# Serine protease SplC (splC) in Staphylococcus aureus

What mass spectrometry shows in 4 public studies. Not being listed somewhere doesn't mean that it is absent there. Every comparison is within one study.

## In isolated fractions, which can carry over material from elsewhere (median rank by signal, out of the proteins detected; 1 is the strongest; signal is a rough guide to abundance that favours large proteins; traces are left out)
cultured cells, culture medium: #88 of 560 (4 studies, 25 to 120)

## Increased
secreted proteins from Staphylococcus aureus USA300 LAC cultures grown in TSB | 6 h vs 3 h of growth | 13-fold (n=4)
secreted proteins from Staphylococcus aureus USA300 LAC cultures grown in TSB | 16 h vs 3 h of growth | 16-fold (n=4)

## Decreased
secreted proteins (TCA-precipitated culture supernatant) of Staphylococcus aureus USA300 LAC grown in TSB for 5 h | xdrA mutant vs wild type, mid-exponential phase (5 h) | 3-fold (n=3)
culture supernatant (secretome) of methicillin-resistant Staphylococcus aureus MRSA-1369 grown in chemically defined medium | SS1045B (0.5 uM, 18 h) vs DMSO vehicle | 2.8-fold (n=3)